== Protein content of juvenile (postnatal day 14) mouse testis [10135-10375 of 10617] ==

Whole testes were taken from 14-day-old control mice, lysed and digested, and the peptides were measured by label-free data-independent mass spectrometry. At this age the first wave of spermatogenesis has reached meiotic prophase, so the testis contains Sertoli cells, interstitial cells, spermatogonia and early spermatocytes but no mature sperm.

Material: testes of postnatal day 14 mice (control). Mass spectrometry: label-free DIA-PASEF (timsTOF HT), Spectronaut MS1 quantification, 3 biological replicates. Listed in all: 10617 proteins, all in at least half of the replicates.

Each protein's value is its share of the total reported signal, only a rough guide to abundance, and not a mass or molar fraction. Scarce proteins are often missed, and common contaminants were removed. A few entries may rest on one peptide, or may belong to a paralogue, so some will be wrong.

Rft1 (Man(5)GlcNAc(2)-PP-dolichol translocation protein RFT1) [Q8C3B8]: 2.7 ppm; Usp2 (Ubiquitin carboxyl-terminal hydrolase 2) [O88623]: 2.7 ppm; Tmem164 (Transmembrane protein 164) [Q6PHN7]: 2.7 ppm; Rem2 (GTP-binding protein REM 2) [F6Z0Z5]: 2.7 ppm; Miga1 (Mitoguardin 1) [Q4QQM5]: 2.7 ppm; Top6bl (Type 2 DNA topoisomerase 6 subunit B-like) [J3QMY9]: 2.7 ppm; Loxl2 (Lysyl oxidase homolog 2) [P58022]: 2.7 ppm; Clk4 (Dual specificity protein kinase CLK4) [O35493]: 2.7 ppm; Prl8a2 (Decidual/trophoblast prolactin-related protein) [O35258]: 2.7 ppm; Cntd1 (Cyclin N-terminal domain-containing protein 1) [Q9D995]: 2.7 ppm; Tent4a (Terminal nucleotidyltransferase 4A) [Q6PB75]: 2.7 ppm; Dmrtc1b (DMRT-like family C1b) [A2AI93]: 2.7 ppm; Kif6 (Kinesin-like protein) [E9PX57]: 2.7 ppm; Tspyl4 (Testis-specific Y-encoded-like protein 4) [Q8VD63]: 2.7 ppm; P01675 (Ig kappa chain V-VI region XRPC 44): 2.7 ppm; Kdm6b (Lysine-specific demethylase 6B) [Q5NCY0]: 2.7 ppm; Spop (Speckle-type POZ protein) [Q6ZWS8]: 2.7 ppm; Kics2 (KICSTOR subunit 2) [Q6P1I3]: 2.7 ppm; Tmc6 (Transmembrane channel-like protein 6) [Q7TN60]: 2.7 ppm; Cntn3 (Contactin-3) [Q07409]: 2.7 ppm; C1qtnf1 (Complement C1q tumor necrosis factor-related protein 1) [Q9QXP7]: 2.7 ppm; Acot4 (Peroxisomal succinyl-coenzyme A thioesterase) [Q8BWN8]: 2.6 ppm; Fam216a (Protein FAM216A) [Q9DB54]: 2.6 ppm; Slc35b4 (Nucleotide sugar transporter SLC35B4) [Q8CIA5]: 2.6 ppm; Edem1 (ER degradation-enhancing alpha-mannosidase-like protein 1) [Q925U4]: 2.6 ppm; Deaf1 (Deformed epidermal autoregulatory factor 1 homolog) [Q9Z1T5]: 2.6 ppm; Cdkn2b (Cyclin-dependent kinase 4 inhibitor B) [P55271]: 2.6 ppm; Dmtf1 (Cyclin-D-binding Myb-like transcription factor 1) [Q8CE22]: 2.6 ppm; Rasgrp2 (RAS guanyl-releasing protein 2) [Q9QUG9]: 2.6 ppm; Was (Actin nucleation-promoting factor WAS) [P70315]: 2.6 ppm.
Agbl5 (Cytosolic carboxypeptidase-like protein 5) [Q09M02]: 2.6 ppm; Pheta2 (Sesquipedalian-2) [Q14B98]: 2.6 ppm; Negr1 (Neuronal growth regulator 1) [Q80Z24]: 2.6 ppm; Cenpk (Centromere protein K) [Q9ESN5]: 2.6 ppm; Atf6 (Cyclic AMP-dependent transcription factor ATF-6 alpha) [F6VAN0]: 2.6 ppm; Mapk11 (Mitogen-activated protein kinase 11) [Q9WUI1]: 2.6 ppm; Crls1 (Cardiolipin synthase (CMP-forming)) [Q80ZM8]: 2.6 ppm; Zfp395 (Zinc finger protein 395) [E9Q5N9]: 2.6 ppm; Cyp4v2 (Cytochrome P450 4V2) [Q9DBW0]: 2.6 ppm; Psg25 (Pregnancy-specific beta-1-glycoprotein 25) [Q497W1]: 2.6 ppm; Inip (SOSS complex subunit C) [Q3TXT3]: 2.6 ppm; Pim1 (Serine/threonine-protein kinase pim-1) [P06803]: 2.6 ppm; Lrrc28 (Leucine-rich repeat-containing protein 28) [Q3TX51]: 2.6 ppm; Fam219b (Protein FAM219B) [Q14DQ1]: 2.6 ppm; Mmgt2 (Membrane magnesium transporter 2) [Q8R3L0]: 2.6 ppm; Tbc1d19 (TBC1 domain family, member 19) [Q8VDV7]: 2.6 ppm; Il18 (Interleukin-18) [P70380]: 2.6 ppm; Atp23 (Mitochondrial inner membrane protease ATP23) [G3UW46]: 2.6 ppm; Znf526 (Zinc finger protein 526) [Q8BI66]: 2.6 ppm; Fbrs (Probable fibrosin-1) [A0A1N9PTV1]: 2.5 ppm; Scarf2 (Scavenger receptor class F member 2) [P59222]: 2.5 ppm; Adamts9 (A disintegrin-like and metallopeptidase (reprolysin type) with thrombospondin type 1 motif, 9) [E9PUN6]: 2.5 ppm; Fzd7 (Frizzled-7) [Q61090]: 2.5 ppm; Eme1 (Structure-specific endonuclease subunit EME1) [Q8BJW7]: 2.5 ppm; Sall1 (Sal-like protein 1) [Q9ER74]: 2.5 ppm; Rffl (E3 ubiquitin-protein ligase rififylin) [Q6ZQM0]: 2.5 ppm; Chst2 (Carbohydrate sulfotransferase 2) [Q80WV3]: 2.5 ppm; Fosl2 (Fos-related antigen 2) [P47930]: 2.5 ppm; Cdh13 (Cadherin-13) [Q9WTR5]: 2.5 ppm; Mapk1ip1l (MAPK-interacting and spindle-stabilizing protein-like) [Q8BH93]: 2.5 ppm.
Gm49345 (Predicted gene, 49345) [B8JJX8]: 2.5 ppm; Timm22 (Mitochondrial import inner membrane translocase subunit Tim22) [Q9CQ85]: 2.5 ppm; Sgo2a (Shugoshin 2A) [Q7TSY8]: 2.5 ppm; Nudt22 (Uridine diphosphate glucose pyrophosphatase NUDT22) [Q9DD16]: 2.5 ppm; Ucp2 (Dicarboxylate carrier UCP2) [P70406]: 2.5 ppm; Nek6 (Serine/threonine-protein kinase Nek6) [Q9ES70]: 2.5 ppm; Ifi207 (Interferon-activated gene 207) [D3Z2E7]: 2.5 ppm; Zfp213 (Zinc finger protein 213) [E9QAW0]: 2.5 ppm; Pbld2 (Phenazine biosynthesis-like domain-containing protein 2) [Q9CXN7]: 2.5 ppm; Igkv14-100 (Immunoglobulin kappa chain variable 14-100) [A0A0G2JG36]: 2.5 ppm; Zfp180 (Zinc finger protein 180) [Q6NZI9]: 2.5 ppm; Auts2 (Autism susceptibility gene 2 protein homolog) [A0A087WPF7]: 2.5 ppm; Arhgef28 (Rho guanine nucleotide exchange factor 28) [P97433]: 2.5 ppm; Tmem200b (Transmembrane protein 200B) [D3Z0P8]: 2.5 ppm; Znf608 (Zinc finger protein 608) [Q56A10]: 2.5 ppm; Gm44511 (Predicted gene 44511) [A0A0N4SVX6]: 2.4 ppm; Znf276 (Zinc finger protein 276) [Q8CE64]: 2.4 ppm; Ninj1 (Ninjurin-1) [O70131]: 2.4 ppm; Q8K2W9 (Uncharacterized protein C14orf93 homolog): 2.4 ppm; Ighv1-77 (Immunoglobulin heavy variable 1-77) [A0A0B4J1M0]: 2.4 ppm; Gpr55 (G-protein coupled receptor 55) [Q3UJF0]: 2.4 ppm; Zc3h3 (Zinc finger CCCH domain-containing protein 3) [Q8CHP0]: 2.4 ppm; Igkv19-93 (Immunoglobulin kappa chain variable 19-93) [A0A0G2JFZ3]: 2.4 ppm; Rnf11 (RING finger protein 11) [Q9QYK7]: 2.4 ppm; Esr1 (Estrogen receptor) [P19785]: 2.4 ppm; Upk1b (Uroplakin-1b) [Q9Z2C6]: 2.4 ppm; Zfp398 (Zinc finger protein 398) [E9Q569]: 2.4 ppm; Mef2c (Myocyte-specific enhancer factor 2C) [Q8CFN5]: 2.4 ppm; Klhl24 (Kelch-like protein 24) [Q8BRG6]: 2.4 ppm; Kdf1 (Keratinocyte differentiation factor 1) [A2A9F4]: 2.4 ppm.
F5 (Coagulation factor V) [O88783]: 2.4 ppm; Col16a1 (Collagen alpha-1(XVI) chain) [Q8BLX7]: 2.4 ppm; Nos1ap (Carboxyl-terminal PDZ ligand of neuronal nitric oxide synthase protein) [Q9D3A8]: 2.4 ppm; Tfb2m (Dimethyladenosine transferase 2, mitochondrial) [Q3TL26]: 2.4 ppm; Tie1 (Tyrosine-protein kinase receptor Tie-1) [Q06806]: 2.4 ppm; Tjp3 (Tight junction protein 3) [Q921G9]: 2.4 ppm; P01787 (Ig heavy chain V regions TEPC 15/S107/HPCM1/HPCM2/HPCM3): 2.4 ppm; Nlgn1 (Neuroligin-1) [Q99K10]: 2.4 ppm; Scube2 (Signal peptide, CUB and EGF-like domain-containing protein 2) [Q9JJS0]: 2.4 ppm; Arel1 (Apoptosis-resistant E3 ubiquitin protein ligase 1) [Q8CHG5]: 2.3 ppm; Hapln3 (Hyaluronan and proteoglycan link protein 3) [Q80WM5]: 2.3 ppm; Slc35b1 (Solute carrier family 35 member B1) [P97858]: 2.3 ppm; Smim11 (Small integral membrane protein 11) [Q99J19]: 2.3 ppm; Slc38a2 (Sodium-coupled neutral amino acid symporter 2) [Q8CFE6]: 2.3 ppm; Zmat3 (Zinc finger matrin-type protein 3) [O54836]: 2.3 ppm; Prrx2 (Paired mesoderm homeobox protein 2) [Q06348]: 2.3 ppm; Chsy1 (Chondroitin sulfate synthase 1) [Q6ZQ11]: 2.3 ppm; Fastk (Fas-activated serine/threonine kinase) [Q9JIX9]: 2.3 ppm; Zranb1 (Ubiquitin thioesterase Zranb1) [Q7M760]: 2.3 ppm; Lrrc4 (Leucine-rich repeat-containing protein 4) [Q99PH1]: 2.3 ppm; Lyrm7 (Complex III assembly factor LYRM7) [Q9DA03]: 2.3 ppm; Crybb1 (Beta-crystallin B1) [Q9WVJ5]: 2.3 ppm; Ticam1 (TIR domain-containing adapter molecule 1) [Q80UF7]: 2.3 ppm; Clmp (CXADR-like membrane protein) [Q8R373]: 2.3 ppm; Ighv5-12 (Ig heavy chain V region 5-84) [P18525]: 2.3 ppm; Slc38a9 (Neutral amino acid transporter 9) [Q8BGD6]: 2.2 ppm; Pex12 (Peroxisome assembly protein 12) [Q8VC48]: 2.2 ppm; Gal3st1 (Galactosylceramide sulfotransferase) [Q9JHE4]: 2.2 ppm; Dmrtc2 (Doublesex- and mab-3-related transcription factor C2) [Q8CGW9]: 2.2 ppm; Gap43 (Neuromodulin) [P06837]: 2.2 ppm.
Q9DAY5 (UPF0669 protein C6orf120 homolog): 2.2 ppm; Ifi202 (Interferon-activable protein 202) [Q9R002]: 2.2 ppm; Pcsk6 (Proprotein convertase subtilisin/kexin type 6) [E9Q4D0]: 2.2 ppm; Prss41 (Serine protease 41) [Q920S2]: 2.2 ppm; Camkv (CaM kinase-like vesicle-associated protein) [Q3UHL1]: 2.2 ppm; Lrrc17 (Leucine-rich repeat-containing protein 17) [Q9CXD9]: 2.2 ppm; Cyp4f14 (Leukotriene-B4 omega-hydroxylase 3) [Q9EP75]: 2.2 ppm; Sdc2 (Syndecan-2) [P43407]: 2.2 ppm; Asb7 (Ankyrin repeat and SOCS box protein 7) [Q91ZU0]: 2.2 ppm; Tub (Tubby protein) [P50586]: 2.2 ppm; Derl3 (Derlin-3) [Q9D8K3]: 2.2 ppm; Scube1 (Signal peptide, CUB and EGF-like domain-containing protein 1) [Q6NZL8]: 2.2 ppm; Fzd3 (Frizzled-3) [Q61086]: 2.2 ppm; Eya1 (Protein phosphatase EYA1) [P97767]: 2.2 ppm; BC034090 (cDNA sequence BC034090) [A0A087WP46]: 2.2 ppm; Slc16a10 (Monocarboxylate transporter 10) [Q3U9N9]: 2.2 ppm; Hsd11b1 (11-beta-hydroxysteroid dehydrogenase 1) [P50172]: 2.2 ppm; Q149G0 (UPF0561 protein C2orf68 homolog): 2.2 ppm; Jph2 (Junctophilin-2) [Q9ET78]: 2.2 ppm; C2cd2 (C2 domain-containing protein 2) [E9Q3C1]: 2.2 ppm; Ly6g2 (Lymphocyte antigen 6 complex, locus G2) [A0A087WQT1]: 2.2 ppm; Hmgcr (3-hydroxy-3-methylglutaryl-coenzyme A reductase) [Q01237]: 2.2 ppm; Pnldc1 (Poly(A)-specific ribonuclease PNLDC1) [B2RXZ1]: 2.2 ppm; Dpy19l3 (Protein C-mannosyl-transferase DPY19L3) [Q71B07]: 2.2 ppm; Rfxank (DNA-binding protein RFXANK) [Q9Z205]: 2.2 ppm; Septin3 (Neuronal-specific septin-3) [Q9Z1S5]: 2.2 ppm; Cpt1c (Palmitoyl thioesterase CPT1C) [Q8BGD5]: 2.2 ppm; Sting1 (Stimulator of interferon genes protein) [Q3TBT3]: 2.2 ppm; Msantd3 (Myb/SANT-like DNA-binding domain-containing protein 3) [Q9CR78]: 2.2 ppm; Pdzd2 (PDZ domain-containing 2) [E9Q1M1]: 2.2 ppm.
Vangl2 (Vang-like protein 2) [Q91ZD4]: 2.2 ppm; Ralgds (Ral guanine nucleotide dissociation stimulator) [Q03385]: 2.1 ppm; Irak1bp1 (Interleukin-1 receptor-associated kinase 1-binding protein 1) [Q9ESJ7]: 2.1 ppm; Ulk2 (Serine/threonine-protein kinase ULK2) [Q9QY01]: 2.1 ppm; Epha6 (Ephrin type-A receptor 6) [Q62413]: 2.1 ppm; Ip6k2 (Inositol hexakisphosphate kinase 2) [Q80V72]: 2.1 ppm; Fam171a2 (Protein FAM171A2) [A2A699]: 2.1 ppm; Vgll4 (Transcription cofactor vestigial-like protein 4) [Q80V24]: 2.1 ppm; Pgk2 (Phosphoglycerate kinase 2) [P09041]: 2.1 ppm; F7 (Coagulation factor VII) [P70375]: 2.1 ppm; Clba1 (Uncharacterized protein CLBA1) [Q8BHN9]: 2.1 ppm; Cfap206 (Cilia- and flagella-associated protein 206) [Q6PE87]: 2.1 ppm; Chst14 (Carbohydrate sulfotransferase 14) [Q80V53]: 2.1 ppm; Fcgr3 (Low affinity immunoglobulin gamma Fc region receptor III) [P08508]: 2.1 ppm; Kif18a (Kinesin-like protein KIF18A) [Q91WD7]: 2.1 ppm; Fads3 (Fatty acid desaturase 3) [Q9JJE7]: 2.1 ppm; Slc1a4 (Neutral amino acid transporter A) [O35874]: 2.1 ppm; Rtn4rl1 (Reticulon-4 receptor-like 1) [Q8K0S5]: 2.1 ppm; Nek8 (Serine/threonine-protein kinase Nek8) [Q91ZR4]: 2.1 ppm; Slc10a7 (Sodium/bile acid cotransporter 7) [Q5PT53]: 2.1 ppm; Dennd2a (DENN domain-containing protein 2A) [Q8C4S8]: 2.1 ppm; Cds1 (Phosphatidate cytidylyltransferase 1) [P98191]: 2.1 ppm; Ccdc192 (Coiled-coil domain-containing 192) [E9PYL8]: 2.1 ppm; Gask1b (Golgi-associated kinase 1B) [Q3UPI1]: 2.1 ppm; Ctf1 (Cardiotrophin-1) [Q60753]: 2.1 ppm; Znf652 (Zinc finger protein 652) [Q5DU09]: 2.1 ppm; Arhgef4 (Rho guanine nucleotide exchange factor 4) [Q7TNR9]: 2 ppm; Rab9b (Ras-related protein Rab-9B) [Q8BHH2]: 2 ppm; Fam178b (Protein FAM178B) [Q24JP3]: 2 ppm; Tspan2 (Tetraspanin-2) [Q922J6]: 2 ppm.
Irf5 (Interferon regulatory factor 5) [P56477]: 2 ppm; Rhoj (Rho-related GTP-binding protein RhoJ) [Q9ER71]: 2 ppm; Ccne2 (G1/S-specific cyclin-E2) [Q9Z238]: 2 ppm; Nutm1 (NUT family member 1) [Q8BHP2]: 2 ppm; Zfp957 (Zinc finger protein 957) [Q3UT76]: 2 ppm; Cep128 (Centrosomal protein of 128 kDa) [Q8BI22]: 2 ppm; Q9DAQ4 (Uncharacterized protein C2orf81 homolog): 2 ppm; Ripk4 (Receptor-interacting serine/threonine-protein kinase 4) [Q9ERK0]: 2 ppm; Cenpi (Centromere protein I) [Q8K1K4]: 2 ppm; Srrd (SRR1-like protein) [F6Q7H5]: 2 ppm; Tef (Thyrotroph embryonic factor) [Q9JLC6]: 2 ppm; Large2 (Xylosyl- and glucuronyltransferase LARGE2) [Q5XPT3]: 2 ppm; Slc35e1 (Solute carrier family 35 member E1) [Q8CD26]: 2 ppm; Slf1 (SMC5-SMC6 complex localization factor protein 1) [Q8R3P9]: 2 ppm; Btk (Tyrosine-protein kinase BTK) [P35991]: 2 ppm; Neil1 (Endonuclease 8-like 1) [Q8K4Q6]: 2 ppm; Man1c1 (alpha-1,2-Mannosidase) [Q6NXK9]: 2 ppm; Laptm4b (Lysosomal-associated transmembrane protein 4B) [Q91XQ6]: 2 ppm; Znf568 (Zinc finger protein 568) [E9PYI1]: 1.9 ppm; Rgmb (Repulsive guidance molecule B) [Q7TQ33]: 1.9 ppm; Mafb (Transcription factor MafB) [P54841]: 1.9 ppm; Mutyh (Adenine DNA glycosylase) [Q99P21]: 1.9 ppm; Topors (E3 ubiquitin-protein ligase Topors) [Q80Z37]: 1.9 ppm; Utf1 (Undifferentiated embryonic cell transcription factor 1) [Q6J1H4]: 1.9 ppm; Il18bp (Interleukin-18-binding protein) [Q9Z0M9]: 1.9 ppm; Cplane1 (Ciliogenesis and planar polarity effector 1) [Q8CE72]: 1.9 ppm; FRRS1 (Ferric-chelate reductase 1) [Q8K385]: 1.9 ppm; Fam124a (Family with sequence similarity 124, member A) [D3Z5V4]: 1.9 ppm; Cdh10 (Cadherin-10) [P70408]: 1.9 ppm; Atp13a4 (Probable cation-transporting ATPase 13A4) [Q5XF90]: 1.9 ppm.
Emc9 (ER membrane protein complex subunit 9) [Q9DB76]: 1.9 ppm; Fcho1 (F-BAR domain only protein 1) [Q8K285]: 1.9 ppm; Fitm1 (Fat storage-inducing transmembrane protein 1) [Q91V79]: 1.9 ppm; Kxd1 (KxDL motif-containing protein 1) [Q80XH1]: 1.9 ppm; Zscan2 (Zinc finger and SCAN domain-containing protein 2) [Q07230]: 1.9 ppm; Slc6a14 (Sodium- and chloride-dependent neutral and basic amino acid transporter B(0+)) [Q9JMA9]: 1.9 ppm; Ptafr (Platelet-activating factor receptor) [Q62035]: 1.9 ppm; Trub2 (Pseudouridylate synthase TRUB2, mitochondrial) [Q91WG3]: 1.9 ppm; Hepacam (Hepatic and glial cell adhesion molecule) [Q640R3]: 1.9 ppm; Kcnab3 (Voltage-gated potassium channel subunit beta-3) [P97382]: 1.9 ppm; Zbtb7b (Zinc finger and BTB domain-containing protein 7B) [Q64321]: 1.9 ppm; Btbd7 (BTB/POZ domain-containing protein 7) [Q8CFE5]: 1.9 ppm; Icmt (Protein-S-isoprenylcysteine O-methyltransferase) [Q9EQK7]: 1.9 ppm; Spaca1 (Sperm acrosome membrane-associated protein 1) [Q9DA48]: 1.9 ppm; Tm2d1 (TM2 domain-containing protein 1) [Q99MB3]: 1.9 ppm; Ly6h (Lymphocyte antigen 6H) [Q9WUC3]: 1.9 ppm; Htra4 (Serine protease HTRA4) [A2RT60]: 1.9 ppm; Cyp2j6 (Cytochrome P450 2J6) [O54750]: 1.9 ppm; Potefam1 (POTE ankyrin domain family member 1) [A0A8V5KX55]: 1.9 ppm; 4930469K13Rik (RIKEN cDNA 4930469K13 gene) [A0A286YDX3]: 1.8 ppm; Pik3ip1 (Phosphoinositide-3-kinase-interacting protein 1) [Q7TMJ8]: 1.8 ppm; B3gnt8 (UDP-GlcNAc:betaGal beta-1,3-N-acetylglucosaminyltransferase 8) [Q8R3I9]: 1.8 ppm; Pramel12 (PRAME-like 12) [A6PW90]: 1.8 ppm; Cfap91 (Cilia- and flagella-associated protein 91) [Q8BRC6]: 1.8 ppm; Fndc5 (Fibronectin type III domain-containing protein 5) [Q8K4Z2]: 1.8 ppm; Rpusd3 (Mitochondrial mRNA pseudouridine synthase Rpusd3) [Q14AI6]: 1.8 ppm; Gm45871 (Predicted gene 45871) [A0A1B0GRI9]: 1.8 ppm; Zdhhc12 (Palmitoyltransferase ZDHHC12) [Q8VC90]: 1.8 ppm; Samd10 (Sterile alpha motif domain-containing protein 10) [Q7TST3]: 1.8 ppm; Trpc2 (Short transient receptor potential channel 2) [Q9R244]: 1.8 ppm.
C6 (Complement component C6) [E9Q6D8]: 1.8 ppm.